== Butyrophilin-like protein 9 (BTNL9), Homo sapiens ==

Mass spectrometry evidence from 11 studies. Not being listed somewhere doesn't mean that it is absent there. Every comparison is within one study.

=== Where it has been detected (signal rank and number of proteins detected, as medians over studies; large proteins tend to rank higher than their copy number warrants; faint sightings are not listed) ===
* visceral adipose tissue  no. 1400 of 2400 (2 studies, 1300 to 1400)
* thoracic aorta  no. 2800 of 6800 (1 study)
* myocardium  no. 2800 of 6000 (1 study)
* breast  no. 3600 of 7300 (1 study)
* subcutaneous adipose tissue  no. 2700 of 3900 (3 studies, 1600 to 3200)
* left ventricle  no. 4000 of 6700 (2 studies, 3400 to 4500)

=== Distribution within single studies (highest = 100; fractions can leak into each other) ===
* stromal vascular fraction 100, white adipose tissue 42

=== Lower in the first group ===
* surgically resected breast tissue from patients with triple-negative breast cancer; triple-negative breast tumor vs matched adjacent non-tumor tissue: 2.8× (n=9)

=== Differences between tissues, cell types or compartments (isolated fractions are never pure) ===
* Homo sapiens extracellular vesicles; adipocyte-fraction EVs vs stromal vascular fraction EVs: 2.4× lower (n=11)
* Homo sapiens; primary adipocytes vs stromal vascular fraction: 4.7× lower (n=7)
* Homo sapiens; whole adipose tissue vs stromal vascular fraction: 2.3× lower (n=7)